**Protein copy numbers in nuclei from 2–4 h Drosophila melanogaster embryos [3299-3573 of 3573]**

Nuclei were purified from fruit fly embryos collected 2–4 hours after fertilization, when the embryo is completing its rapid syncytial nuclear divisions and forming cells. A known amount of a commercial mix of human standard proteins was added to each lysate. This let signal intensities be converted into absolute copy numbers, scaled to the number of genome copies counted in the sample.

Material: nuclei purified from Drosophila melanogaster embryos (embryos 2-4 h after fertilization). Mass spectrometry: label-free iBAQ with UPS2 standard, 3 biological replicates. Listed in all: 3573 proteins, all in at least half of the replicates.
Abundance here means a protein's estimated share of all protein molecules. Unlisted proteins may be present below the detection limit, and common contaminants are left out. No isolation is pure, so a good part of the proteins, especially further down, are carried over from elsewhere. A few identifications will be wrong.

| Rank | Gene name | Protein | Share (ppm) | Seen in |
| --- | --- | --- | --- | --- |
| 3299 | Cirl | Latrophilin Cirl | 0.97 | 3/3 |
| 3300 | PolH | DNA polymerase eta | 0.97 | 3/3 |
| 3301 | CG45186 | CG45186, isoform AE | 0.97 | 3/3 |
| 3302 | Gpi1-RA | LD03767p | 0.96 | 2/3 |
| 3303 | faf | Probable ubiquitin carboxyl-terminal hydrolase FAF | 0.96 | 3/3 |
| 3304 | boi-RD | RT01624p | 0.95 | 3/3 |
| 3305 | Flo1 | Flotillin-1 | 0.95 | 2/3 |
| 3306 | AlaRS | Alanine--tRNA ligase, cytoplasmic | 0.94 | 3/3 |
| 3307 | stmA | Protein EFR3 homolog cmp44E | 0.93 | 3/3 |
| 3308 | EDTP | BcDNA.LD23181 | 0.92 | 3/3 |
| 3309 | Uxs | UDP-glucuronic acid decarboxylase 1 | 0.92 | 2/3 |
| 3310 | Dmel\CG17186 | IP01220p | 0.92 | 2/3 |
| 3311 | CG9171 | CG9171, isoform C | 0.92 | 3/3 |
| 3312 | Marf | Transmembrane GTPase Marf | 0.92 | 3/3 |
| 3313 | ste24a | CAAX prenyl protease | 0.91 | 2/3 |
| 3314 | fs(1)N | EG:8D8.1 protein | 0.91 | 3/3 |
| 3315 | CG13531 | CG13531, isoform B | 0.91 | 3/3 |
| 3316 | CG1486 | CG1486, isoform A | 0.91 | 3/3 |
| 3317 | Fbxo42 | GH02866p | 0.91 | 2/3 |
| 3318 | CG6664 | CG6664, isoform A | 0.91 | 3/3 |
| 3319 | Dgp-1 | DGP-1 protein | 0.89 | 2/3 |
| 3320 | Hil | Hillarin | 0.89 | 3/3 |
| 3321 | Dmel\CG17272 | Myosin-2 essential light chain | 0.89 | 3/3 |
| 3322 | GATAe | GATAe, isoform B | 0.89 | 2/3 |
| 3323 | Fim | CG8649-PD, isoform D | 0.88 | 3/3 |
| 3324 | lola-RQ | FI13033p | 0.88 | 3/3 |
| 3325 | CG6398 | CG6398, isoform A | 0.88 | 2/3 |
| 3326 | Lrrk | Leucine-rich repeat kinase, isoform D | 0.87 | 3/3 |
| 3327 | Hacl | 2-hydroxyacyl-CoA lyase | 0.87 | 3/3 |
| 3328 | step | AT16263p | 0.87 | 3/3 |
| 3329 | betaTub60D | Tubulin beta-3 chain | 0.87 | 2/3 |
| 3330 | HDC12224 | HDC12224 | 0.86 | 3/3 |
| 3331 | pbl | Pebble, isoform B | 0.86 | 3/3 |
| 3332 | Brf | Brf, isoform A | 0.86 | 2/3 |
| 3333 | Bruce | Bruce, isoform C | 0.86 | 3/3 |
| 3334 | ssh | Protein phosphatase Slingshot | 0.85 | 3/3 |
| 3335 | Dmel\CG11927 | LD16635p | 0.84 | 2/3 |
| 3336 | alph | Alphabet, isoform F | 0.84 | 3/3 |
| 3337 | CG15601 | CG15601, isoform D | 0.84 | 2/3 |
| 3338 | ck | Myosin-VIIa | 0.84 | 3/3 |
| 3339 | CG9990 | CG9990, isoform D | 0.84 | 2/3 |
| 3340 | CSN1b | COP9 signalosome complex subunit 1b | 0.84 | 2/3 |
| 3341 | A4UZI0 | Kinesin-like protein | 0.83 | 3/3 |
| 3342 | Bckdha | 2-oxoisovalerate dehydrogenase subunit alpha | 0.83 | 2/3 |
| 3343 | bt | Bent, isoform F | 0.83 | 3/3 |
| 3344 | CG6236-RA | CG6236, isoform A | 0.81 | 2/3 |
| 3345 | Dmel\CG10274 | Uncharacterized protein | 0.81 | 2/3 |
| 3346 | Dg | Dystroglycan, isoform B | 0.81 | 3/3 |
| 3347 | crq | Protein croquemort | 0.81 | 2/3 |
| 3348 | LRR | CG1399, isoform C | 0.8 | 3/3 |
| 3349 | Dmel\CG7884 | RE23942p | 0.8 | 2/3 |
| 3350 | CG9645 | RH19136p | 0.8 | 3/3 |
| 3351 | CG14446 | CG14446, isoform B | 0.8 | 3/3 |
| 3352 | CG9536 | CG9536, isoform A | 0.8 | 2/3 |
| 3353 | HDAC6 | HDAC6 | 0.79 | 3/3 |
| 3354 | Cpr | NADPH--cytochrome P450 reductase | 0.79 | 2/3 |
| 3355 | EG:66A1.2 | EG:66A1.2 protein | 0.79 | 3/3 |
| 3356 | chico | Putative uncharacterized protein chico | 0.79 | 3/3 |
| 3357 | Dora | Zinc finger SWIM domain-containing protein 8 homolog | 0.79 | 3/3 |
| 3358 | vkg | Viking, isoform A | 0.79 | 2/3 |
| 3359 | sals | GH01093p | 0.77 | 2/3 |
| 3360 | r | Multifunctional protein r | 0.77 | 3/3 |
| 3361 | CG15445-RD | CG15445, isoform A | 0.77 | 2/3 |
| 3362 | Dmel\CG18528 | RE57978p | 0.77 | 2/3 |
| 3363 | Manf | Mesencephalic astrocyte-derived neurotrophic factor homolog | 0.77 | 2/3 |
| 3364 | pod1 | Coronin | 0.76 | 3/3 |
| 3365 | Sgt | LD24721p | 0.75 | 2/3 |
| 3366 | CG7115-RB | CG7115, isoform C | 0.75 | 2/3 |
| 3367 | l(2)dtl | Protein lethal(2)denticleless | 0.75 | 2/3 |
| 3368 | Ufd4 | E3 ubiquitin-protein ligase Ufd4 | 0.74 | 2/3 |
| 3369 | CG6729 | Nonsense-mediated mRNA decay factor SMG8 | 0.74 | 2/3 |
| 3370 | Ank2 | Ankyrin 2, isoform U | 0.74 | 3/3 |
| 3371 | MKP-4 | Dual specificity protein phosphatase MPK-4 | 0.73 | 3/3 |
| 3372 | Glut4EF | Glut4EF, isoform A | 0.73 | 2/3 |
| 3373 | Plc21C | 1-phosphatidylinositol 4,5-bisphosphate phosphodiesterase classes I and II | 0.72 | 3/3 |
| 3374 | Tequila | Tequila, isoform G | 0.72 | 3/3 |
| 3375 | Tm2 | Tropomyosin-2 | 0.71 | 2/3 |
| 3376 | CG6923-RB | CG6923, isoform A | 0.7 | 2/3 |
| 3377 | CG42748 | CG42748, isoform B | 0.7 | 3/3 |
| 3378 | LpR2 | GH26833p | 0.69 | 3/3 |
| 3379 | GlcT-1 | Ceramide glucosyltransferase | 0.69 | 2/3 |
| 3380 | Atg17 | Autophagy-specific gene 17, isoform B | 0.68 | 3/3 |
| 3381 | ZC3H3 | Zinc finger CCCH domain-containing protein 3 | 0.68 | 2/3 |
| 3382 | Rab7 | Ras-related protein Rab7 | 0.67 | 2/3 |
| 3383 | vnd | Homeobox protein vnd | 0.67 | 2/3 |
| 3384 | N | Neurogenic locus Notch protein | 0.66 | 2/3 |
| 3385 | Vha44 | V-type proton ATPase subunit C | 0.65 | 3/3 |
| 3386 | CG43427 | Uncharacterized protein CG43427 | 0.65 | 2/3 |
| 3387 | Spn42Da | Serine protease inhibitor (Serpin-4) | 0.65 | 2/3 |
| 3388 | Aats-thr | CG5353-PB, isoform B | 0.65 | 3/3 |
| 3389 | CG5162 | CG5162, isoform B | 0.65 | 2/3 |
| 3390 | Col4a1 | Collagen alpha-1(IV) chain | 0.65 | 3/3 |
| 3391 | Pde11 | Dual 3',5'-cyclic-AMP and -GMP phosphodiesterase 11 | 0.64 | 3/3 |
| 3392 | Elp1 | Elongator complex protein 1 | 0.64 | 3/3 |
| 3393 | Dmel\CG6026 | Uncharacterized protein | 0.64 | 2/3 |
| 3394 | l(1)G0289 | LD40707p | 0.64 | 2/3 |
| 3395 | Hsf | Heat shock factor protein | 0.63 | 2/3 |
| 3396 | Dmel\CG6178 | Luciferin 4-monooxygenase | 0.63 | 2/3 |
| 3397 | Lk6 | Lk6, isoform B | 0.63 | 3/3 |
| 3398 | kibra | Protein kibra | 0.63 | 3/3 |
| 3399 | Adar | Double-stranded RNA-specific editase Adar | 0.62 | 2/3 |
| 3400 | ast | Protein asteroid | 0.62 | 3/3 |
| 3401 | CG7156 | CG7156, isoform A | 0.62 | 3/3 |
| 3402 | Lrch | Leucine-rich repeat and calponin homology domain-containing protein | 0.62 | 3/3 |
| 3403 | PI4KIIIalpha | Phosphatidylinositol 4-kinase III alpha, isoform C | 0.61 | 3/3 |
| 3404 | CG31869 | CG31869, isoform A | 0.61 | 3/3 |
| 3405 | CG15914 | tRNA-queuosine alpha-mannosyltransferase | 0.61 | 2/3 |
| 3406 | Dmel\CG2233 | GH20802p | 0.61 | 2/3 |
| 3407 | Kebab | Kinetochore and Eb1-associated basic protein | 0.61 | 2/3 |
| 3408 | nonC | Serine/threonine-protein kinase Smg1 | 0.61 | 3/3 |
| 3409 | CG12084 | Protein zer-1 homolog | 0.61 | 2/3 |
| 3410 | CG16833 | CG16833, isoform K | 0.6 | 2/3 |
| 3411 | eIF4G2 | Eukaryotic translation initiation factor 4G2, isoform A | 0.59 | 3/3 |
| 3412 | Pex23 | Tectonin beta-propeller repeat-containing protein | 0.59 | 2/3 |
| 3413 | sn | Protein singed | 0.59 | 3/3 |
| 3414 | alpha-Man-IIa | Alpha-mannosidase 2 | 0.59 | 3/3 |
| 3415 | CG43658 | CG43658, isoform D | 0.59 | 2/3 |
| 3416 | grn | GATA-binding factor C | 0.58 | 2/3 |
| 3417 | CG3662 | CG3662, isoform A | 0.57 | 2/3 |
| 3418 | PCB | Pyruvate carboxylase | 0.57 | 3/3 |
| 3419 | c(3)G | GM04379p | 0.56 | 2/3 |
| 3420 | Sptz | Zinc finger FYVE domain-containing protein 26 homolog | 0.56 | 3/3 |
| 3421 | Msr-110 | EN protein binding protein | 0.55 | 2/3 |
| 3422 | Dmel\CG9663 | GH24286p | 0.55 | 2/3 |
| 3423 | btsz | Bitesize isoform 3 | 0.55 | 3/3 |
| 3424 | CG8298 | CG8298, isoform A | 0.55 | 3/3 |
| 3425 | tai | Taiman, isoform C | 0.55 | 2/3 |
| 3426 | ASPP | Ankyrin-repeat, SH3-domain, and Proline-rich-region containing protein, isoform A | 0.55 | 3/3 |
| 3427 | MRP | ABC-type glutathione-S-conjugate transporter | 0.55 | 3/3 |
| 3428 | CG12945 | CG12945, isoform C | 0.54 | 2/3 |
| 3429 | CG10188 | CG10188, isoform A | 0.54 | 3/3 |
| 3430 | CG9932 | CG9932, isoform C | 0.54 | 2/3 |
| 3431 | Cmtr1 | Cap-specific mRNA (nucleoside-2'-O-)-methyltransferase 1 | 0.53 | 2/3 |
| 3432 | mio | GATOR2 complex protein Mio | 0.53 | 3/3 |
| 3433 | Cals | Calsyntenin-1 | 0.53 | 2/3 |
| 3434 | Pex6 | Peroxisomal ATPase PEX6 | 0.53 | 3/3 |
| 3435 | Dmel\CG31195 | MIP05539p | 0.53 | 2/3 |
| 3436 | zfh2 | Zinc finger protein 2 | 0.53 | 3/3 |
| 3437 | sli | Protein slit | 0.52 | 3/3 |
| 3438 | twf | Twinfilin | 0.52 | 2/3 |
| 3439 | RIOK2 | RIO kinase 2 | 0.51 | 3/3 |
| 3440 | GNBP3 | Gram-negative bacteria-binding protein 3 | 0.51 | 2/3 |
| 3441 | sotv | Exostosin-2 | 0.51 | 2/3 |
| 3442 | CAP | CAP, isoform X | 0.5 | 3/3 |
| 3443 | Dyrk2 | Dual specificity tyrosine-phosphorylation-regulated kinase 2 | 0.5 | 2/3 |
| 3444 | lt | Vacuolar protein sorting-associated protein 41 homolog | 0.5 | 2/3 |
| 3445 | Fhos | Formin homology 2 domain containing ortholog, isoform G | 0.5 | 2/3 |
| 3446 | Strn-Mlck | Stretchin-Mlck, isoform T | 0.49 | 3/3 |
| 3447 | loco | Regulator of G-protein signaling loco | 0.49 | 3/3 |
| 3448 | Cht7 | Chitinase 7 | 0.49 | 2/3 |
| 3449 | Ppn | Papilin | 0.49 | 2/3 |
| 3450 | S-Lap2 | Cytosol aminopeptidase | 0.48 | 2/3 |
| 3451 | CG13605 | LD44641p | 0.48 | 2/3 |
| 3452 | ct | Homeobox protein cut | 0.46 | 2/3 |
| 3453 | lqfR | Liquid facets-Related, isoform D | 0.46 | 2/3 |
| 3454 | Son | Protein Son | 0.46 | 2/3 |
| 3455 | bur | Burgundy, isoform B | 0.46 | 2/3 |
| 3456 | cg15011 | LD05244p | 0.45 | 2/3 |
| 3457 | bab2 | Protein bric-a-brac 2 | 0.45 | 2/3 |
| 3458 | Myo10A | Myosin 10A, isoform C | 0.45 | 3/3 |
| 3459 | CG9801 | PP2C-like domain-containing protein CG9801 | 0.44 | 3/3 |
| 3460 | Gasp | Gasp, isoform B | 0.44 | 2/3 |
| 3461 | neo | GH22837p | 0.43 | 3/3 |
| 3462 | mv | Lysosomal-trafficking regulator | 0.43 | 3/3 |
| 3463 | nompA | No mechanoreceptor potential A, isoform F | 0.43 | 2/3 |
| 3464 | kel | Ring canal kelch protein | 0.42 | 3/3 |
| 3465 | sls | Titin | 0.42 | 3/3 |
| 3466 | Mondo | FI20159p1 | 0.41 | 2/3 |
| 3467 | klar | Klarsicht, isoform F | 0.41 | 3/3 |
| 3468 | arr | LP19005p | 0.41 | 3/3 |
| 3469 | Pacs | AT03104p | 0.41 | 3/3 |
| 3470 | CG4853 | GM09415p | 0.41 | 2/3 |
| 3471 | D19A | D19A | 0.41 | 3/3 |
| 3472 | uif | Uninflatable, isoform B | 0.41 | 3/3 |
| 3473 | CG10543 | CG10543, isoform D | 0.4 | 2/3 |
| 3474 | Nrg | Neuroglian | 0.4 | 3/3 |
| 3475 | cana | Kinesin-like protein | 0.4 | 3/3 |
| 3476 | C3G | Guanine nucleotide-releasing factor 2 | 0.4 | 2/3 |
| 3477 | stumps | Stumps, isoform F | 0.39 | 3/3 |
| 3478 | CG12213-RB | CG12213, isoform B | 0.39 | 2/3 |
| 3479 | futsch | Microtubule-associated protein futsch | 0.39 | 2/3 |
| 3480 | Elf | Ef1alpha-like factor, isoform C | 0.39 | 2/3 |
| 3481 | CG3744 | CG3744, isoform E | 0.39 | 2/3 |
| 3482 | Cyp6v1 | Probable cytochrome P450 6v1 | 0.38 | 2/3 |
| 3483 | CG12099 | CG12099, isoform A | 0.38 | 2/3 |
| 3484 | Myo31DF | Unconventional myosin ID | 0.38 | 3/3 |
| 3485 | Pgant3 | Polypeptide N-acetylgalactosaminyltransferase 3 | 0.38 | 2/3 |
| 3486 | CG17822 | FI03704p | 0.38 | 2/3 |
| 3487 | CG5756 | CG5756, isoform C | 0.37 | 2/3 |
| 3488 | SWIP | WASH complex subunit 4 | 0.37 | 3/3 |
| 3489 | Zdhhc8 | Palmitoyltransferase ZDHHC8 | 0.37 | 2/3 |
| 3490 | Dmel\CG8366 | RE54151p | 0.37 | 2/3 |
| 3491 | Tollo | Toll-like receptor Tollo | 0.36 | 3/3 |
| 3492 | Nek2 | non-specific serine/threonine protein kinase | 0.36 | 2/3 |
| 3493 | mkg-p | GH05885p | 0.36 | 3/3 |
| 3494 | Trs23 | Trafficking protein particle complex subunit | 0.36 | 2/3 |
| 3495 | vimar | GTPase-GDP dissociation stimulator vimar | 0.36 | 2/3 |
| 3496 | phr6-4 | RE11660p | 0.35 | 2/3 |
| 3497 | CG3523-RA | Fatty acid synthase | 0.35 | 2/3 |
| 3498 | CG32000 | Cation-transporting ATPase | 0.35 | 3/3 |
| 3499 | Smyd4-4 | Protein-lysine N-methyltransferase SMYD4 | 0.35 | 2/3 |
| 3500 | Dmel\CG8888 | GH26015p | 0.34 | 2/3 |
| 3501 | svr | Carboxypeptidase D | 0.34 | 3/3 |
| 3502 | Dys | Dystrophin, isoforms A/C/F/G/H | 0.34 | 3/3 |
| 3503 | CG9650 | CG9650, isoform I | 0.33 | 2/3 |
| 3504 | oys | Lysophospholipid acyltransferase 6 | 0.33 | 2/3 |
| 3505 | Usp5 | CG12082, isoform B | 0.33 | 2/3 |
| 3506 | alpha-Man-IIb | Alpha-mannosidase | 0.33 | 2/3 |
| 3507 | tsh | Protein teashirt | 0.32 | 3/3 |
| 3508 | vari | Varicose, isoform E | 0.32 | 2/3 |
| 3509 | pigeon | Protein pigeon | 0.31 | 2/3 |
| 3510 | CG43143 | CG43143, isoform E | 0.31 | 2/3 |
| 3511 | fab1 | Putative 1-phosphatidylinositol 3-phosphate 5-kinase | 0.31 | 2/3 |
| 3512 | Dmel\CG43333 | RE16941p | 0.31 | 2/3 |
| 3513 | jbug | Jitterbug, isoform I | 0.31 | 3/3 |
| 3514 | Sec24CD | LP05220p | 0.31 | 2/3 |
| 3515 | Ptp10D | Tyrosine-protein phosphatase 10D | 0.3 | 3/3 |
| 3516 | lic | mitogen-activated protein kinase kinase | 0.3 | 2/3 |
| 3517 | zfh1 | Zinc finger protein 1 | 0.3 | 2/3 |
| 3518 | Plap | Phospholipase A2 activator protein, isoform A | 0.3 | 3/3 |
| 3519 | CG6903 | CG6903, isoform B | 0.28 | 2/3 |
| 3520 | CG33298 | Phospholipid-transporting ATPase | 0.28 | 2/3 |
| 3521 | RyR | Ryanodine receptor | 0.28 | 3/3 |
| 3522 | Ubr1 | E3 ubiquitin-protein ligase UBR1 | 0.28 | 3/3 |
| 3523 | trol | Terribly reduced optic lobes, isoform AM | 0.28 | 3/3 |
| 3524 | Oseg1 | Intraflagellar transport protein 122 homolog | 0.28 | 2/3 |
| 3525 | betaGlu | Beta-glucuronidase | 0.28 | 2/3 |
| 3526 | unc-45 | SD10334p | 0.28 | 2/3 |
| 3527 | LanA | Laminin subunit alpha | 0.28 | 3/3 |
| 3528 | LanB2 | Laminin subunit gamma-1 | 0.26 | 3/3 |
| 3529 | Frl | Formin-like protein | 0.26 | 2/3 |
| 3530 | Tnpo-SR | Transportin-3 | 0.26 | 2/3 |
| 3531 | colt | Congested-like trachea protein | 0.26 | 2/3 |
| 3532 | 11906 | RE39769p | 0.24 | 2/3 |
| 3533 | Cse1 | Exportin-2 | 0.24 | 3/3 |
| 3534 | Pi3K92E | PI-3 kinase | 0.23 | 2/3 |
| 3535 | Hr3 | Probable nuclear hormone receptor HR3 | 0.22 | 2/3 |
| 3536 | CG12316 | CG12316, isoform A | 0.22 | 2/3 |
| 3537 | brp | Bruchpilot, isoform I | 0.22 | 2/3 |
| 3538 | Mcr | LD23292p | 0.22 | 2/3 |
| 3539 | kug | Fat-like cadherin-related tumor suppressor homolog | 0.21 | 3/3 |
| 3540 | cv-c | Crossveinless c, isoform C | 0.21 | 2/3 |
| 3541 | hop | Tyrosine-protein kinase hopscotch | 0.21 | 2/3 |
| 3542 | Nak | Numb-associated kinase, isoform A | 0.21 | 2/3 |
| 3543 | Fas2 | Fasciclin-2 | 0.2 | 2/3 |
| 3544 | goe | Protein gone early | 0.2 | 2/3 |
| 3545 | ab | Protein abrupt | 0.19 | 2/3 |
| 3546 | Fcp1 | Fcp1, isoform A | 0.19 | 2/3 |
| 3547 | Ziz | Zizimin ortholog, isoform I | 0.19 | 3/3 |
| 3548 | D12 | D12 | 0.18 | 2/3 |
| 3549 | CG30460 | CG30460, isoform G | 0.18 | 2/3 |
| 3550 | Apoltp | Apolipoprotein lipid transfer particle | 0.17 | 3/3 |
| 3551 | CG34383 | CG34383, isoform I | 0.17 | 2/3 |
| 3552 | Neurochondrin | Neurochondrin homolog | 0.16 | 2/3 |
| 3553 | Tsp | SP295 | 0.16 | 2/3 |
| 3554 | SCAP | ER-golgi escort protein | 0.16 | 2/3 |
| 3555 | osp | Protein outspread | 0.16 | 2/3 |
| 3556 | Dab | Protein disabled | 0.15 | 2/3 |
| 3557 | Itpr | Inositol 1,4,5-trisphosphate receptor | 0.14 | 2/3 |
| 3558 | Ptp4E | Protein tyrosine phosphatase 4E, isoform B | 0.14 | 2/3 |
| 3559 | beta-PheRS | Phenylalanine--tRNA ligase beta subunit | 0.13 | 2/3 |
| 3560 | CG8858 | Proteasome-associated protein ECM29 homolog | 0.13 | 2/3 |
| 3561 | Ten-m | Teneurin-m | 0.12 | 3/3 |
| 3562 | Cad87A | Cadherin-87A | 0.12 | 2/3 |
| 3563 | Pdpr | FI22513p1 | 0.12 | 2/3 |
| 3564 | CG2519 | CG2519, isoform B | 0.12 | 2/3 |
| 3565 | dor | Vacuolar protein sorting-associated protein 18 homolog | 0.11 | 2/3 |
| 3566 | CadN | Cadherin-N, isoform K | 0.11 | 2/3 |
| 3567 | Lar | Tyrosine-protein phosphatase Lar | 0.1 | 2/3 |
| 3568 | Nop17l | Protein kintoun | 0.094 | 2/3 |
| 3569 | GIP | Copia protein | 0.093 | 2/3 |
| 3570 | mgl | Megalin, isoform A | 0.089 | 2/3 |
| 3571 | didum | Dilute class unconventional myosin | 0.087 | 2/3 |
| 3572 | Vinc | Vinculin | 0.07 | 2/3 |
| 3573 | puf | Ubiquitin carboxyl-terminal hydrolase puf | 0.067 | 2/3 |